## NET1-associated nuclear protein 1 (U3 small nucleolar RNA-associated protein 17) (Tc00.1047053508817.140) in Trypanosoma cruzi

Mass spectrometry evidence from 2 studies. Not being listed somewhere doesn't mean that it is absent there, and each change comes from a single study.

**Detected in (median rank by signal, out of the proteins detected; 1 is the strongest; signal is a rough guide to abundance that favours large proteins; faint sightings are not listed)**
  epimastigotes [#2000 of 7500 (1 study)]
  amastigotes [#2000 of 4700 (1 study)]
  cultured cells [#1800 of 3200 (1 study)]
  cultured cells (Trypanosoma cruzi with Rattus norvegicus) [#2200 of 3100 (1 study)]

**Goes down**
  metacyclic trypomastigotes vs epimastigotes — Trypanosoma cruzi Sylvio X10 metacyclic trypomastigotes purified from culture vs Trypanosoma cruzi Sylvio X10 epimastigotes from axenic culture — 1.7x (n=4)
  amastigotes vs epimastigotes — Trypanosoma cruzi Sylvio X10 amastigotes purified from infected H9-C2 cardiomyocyte cultures vs Trypanosoma cruzi Sylvio X10 epimastigotes from axenic culture — 1.6x (n=4)